# Mus musculus Th, Tyrosine 3-monooxygenase

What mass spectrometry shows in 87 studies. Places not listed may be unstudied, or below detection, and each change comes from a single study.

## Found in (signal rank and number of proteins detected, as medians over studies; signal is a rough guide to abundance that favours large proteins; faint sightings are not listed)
* ventral tegmental area; rank 370 of 3200 (1 study)
* neuroblastoma tumor; rank 760 of 8200 (2 studies, 470 to 1100)
* olfactory bulb; rank 630 of 3600 (3 studies, 300 to 2300)
* striatum; rank 790 of 4900 (10 studies, middle half 440 to 910)
* peripheral nerve; rank 760 of 2900 (1 study)
* nucleus accumbens; rank 670 of 1700 (4 studies, 500 to 830)
* cortex; rank 1200 of 2500 (2 studies, 520 to 2000)
* forebrain; rank 1100 of 1800 (1 study)
* muscle; rank 1700 of 3500 (1 study)
* brain; rank 2100 of 5000 (31 studies, middle half 1600 to 2600)
* sciatic nerve; rank 2500 of 6400 (5 studies, 770 to 3500)
* GT1-7 cells; rank 2000 of 3700 (1 study)
* submandibular gland; rank 2100 of 3900 (1 study)
* cerebral cortex; rank 2800 of 6700 (6 studies, 1400 to 4200)
* circle of Willis; rank 2300 of 4000 (1 study)
* midbrain; rank 2600 of 5100 (1 study)
* hypothalamus; rank 3000 of 6300 (5 studies, 1900 to 4000)
* brown adipose tissue; rank 3100 of 6000 (4 studies, 1900 to 3300)
* thalamus; rank 3800 of 8800 (1 study)
* kidney; rank 3500 of 7300 (2 studies, 2000 to 4900)
* pancreatic islets; rank 3800 of 7000 (2 studies, 2400 to 5300)
* colon; rank 3800 of 6600 (2 studies, 1500 to 6100)
* retina; rank 4200 of 7300 (1 study)
* subcutaneous adipose tissue; rank 5000 of 8700 (1 study)
* large intestine; rank 4700 of 7300 (1 study)

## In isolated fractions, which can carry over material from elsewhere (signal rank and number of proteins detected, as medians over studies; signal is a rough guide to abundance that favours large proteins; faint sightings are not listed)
* striatum, synaptosomes; rank 910 of 7800 (1 study)
* striatum synaptosomes, synaptosomes; rank 650 of 2500 (1 study)
* brain, extracellular vesicles; rank 800 of 3700 (1 study)
* cerebral cortex, synaptoneurosomes; rank 2400 of 8600 (1 study)

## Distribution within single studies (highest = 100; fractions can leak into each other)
* brain 100, kidney 20, liver 19
* sciatic nerve 100, dorsal spinal cord 20, dorsal root ganglion 19
* olfactory bulb 100, frontal cortex 54, striatum 52, tectum 29

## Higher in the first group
* brain of C57BL/6J mice; 4 weeks vs 1 week of age: 2.1x (n=9)
* pancreatic islets of female mice; beta-cell Vps41 knockout vs floxed control: 1.7x (n=3)
* subcutaneous white adipose tissue of male C57BL/6J mice; cold (5 °C) vs thermoneutral (30 °C), 3 weeks: 1.5x (n=5)

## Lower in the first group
* interscapular brown adipose tissue of mice; high-fat diet vs normal chow diet: 1.4x (n=4)
* heart tissue of mice; heterozygous Chchd10 mutant knock-in vs wild type: 1.6x (n=4)
* liver of mice; liver-specific Lonp1 knockout vs wild type: 2x (n=3)
* right ventricle of mice; Pkp2 conditional knockout vs control: 1.3x (n=5)
* sciatic nerve of 4-week-old female mice; spared nerve injury vs sham surgery, 7 days after: 1.7x (n=6)
* sciatic nerve of 4-week-old female mice; spared nerve injury vs sham surgery, 14 days after: 2x (n=5)
* sciatic nerve of 4-week-old male mice; spared nerve injury vs sham surgery, 7 days after: 1.7x (n=6)
* sciatic nerve of 4-week-old male mice; spared nerve injury vs sham surgery, 14 days after: 2.4x (n=6)
* subcutaneous white adipose tissue of adult male C57BL/6 mice; high-fat diet vs control diet: 3x (n=6)
* superior mesenteric artery of 14-week-old mice; smooth muscle-specific LRP1 knockout vs wild type: 1.5x (n=4)

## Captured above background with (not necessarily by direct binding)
* streptavidin pull-downs from medial forebrain bundle of adult mice with APEX2 expressed in dopaminergic neurons; APEX2 labeling vs APEX2-negative control: quantified only in MFB APEX2 (n=4)
* streptavidin pull-downs of APEX2-biotinylated proteins from the striatum of adult mice with Anxa1-Cre-targeted dopamine axons; Anxa1-Cre APEX2 pull-down vs Cre-negative control, Lrrk2 G2019S vehicle: 43x (n=3)
* synaptosomes from striatum of adult mice; sorted dopaminergic synaptosomes vs unsorted synaptosomes: 4.9x (n=3)
* streptavidin pull-downs of APEX2-biotinylated proteins from the substantia nigra pars compacta of adult mice with Anxa1-Cre-targeted dopamine neurons; Anxa1-Cre APEX2 pull-down vs Cre-negative control, Lrrk2 G2019S vehicle: 24x (n=3)
* streptavidin pull-downs from ventral midbrain of adult mice with APEX2 expressed in dopaminergic neurons; APEX2 labeling vs APEX2-negative control: quantified only in VM APEX2 (n=4)

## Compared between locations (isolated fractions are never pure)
* Mus musculus; kidney vs brain: 5x lower (n=2)
* Mus musculus; liver vs brain: 5.5x lower (n=2)

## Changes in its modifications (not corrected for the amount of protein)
* S31 phosphorylation (P24529): hippocampus of adult male C57BL/6N mice; pilocarpine-induced status epilepticus vs mock treatment, both 4 h after, diazepam given to both: 1.5x higher (n=4)